small monomeric GTPase (AABR07009572.1) in Rattus norvegicus

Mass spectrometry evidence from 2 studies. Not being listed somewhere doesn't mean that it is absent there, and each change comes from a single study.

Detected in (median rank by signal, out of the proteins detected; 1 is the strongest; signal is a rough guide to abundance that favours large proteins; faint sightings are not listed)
* NR8383 cells [#980 of 6000 (1 study)]
* glomerulus [#3100 of 6200 (1 study)]
* kidney tubules [#3700 of 5900 (1 study)]